## Caenorhabditis elegans trpp-3 (Trafficking protein particle complex subunit 3 homolog) [P34605]

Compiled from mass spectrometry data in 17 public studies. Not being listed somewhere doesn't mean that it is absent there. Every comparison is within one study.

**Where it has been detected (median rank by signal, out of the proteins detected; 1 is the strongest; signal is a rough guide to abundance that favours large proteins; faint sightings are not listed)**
* dauer larva | rank 1800 of 3100 (1 study)
* larva | rank 1900 of 3300 (1 study)
* whole body | rank 2700 of 5200 (6 studies, 1900 to 3500)
* whole animal | rank 2700 of 5000 (3 studies, 2200 to 3700)
* L4 larva | rank 3100 of 6000 (1 study)
* whole organism | rank 2700 of 4500 (3 studies, 2000 to 3100)
* young adult | rank 2900 of 5200 (2 studies, 2700 to 3200)

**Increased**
* adult day 5 vs adult day 1, in single whole adult Caenorhabditis elegans worms: quantified only in Day 5 (n=11)
* added Sip1 vs no added chaperone, in soluble fraction of lysate from non-synchronized hsp-17 deletion Caenorhabditis elegans heated at 37 °C: 1.5-fold (n=4)

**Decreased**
* added Hsp16.2 vs no added chaperone, in insoluble fraction of lysate from non-synchronized hsp-17 deletion Caenorhabditis elegans heated at 37 °C: quantified only in lysate alone (n=4)
* added Sip1 vs no added chaperone, in insoluble fraction of lysate from non-synchronized hsp-17 deletion Caenorhabditis elegans heated at 37 °C: quantified only in lysate alone (n=4)
* cisplatin (300 ug/ml, 6 h) vs untreated, in 1-day-old adult Caenorhabditis elegans wild-type worms: 1.8-fold (n=4)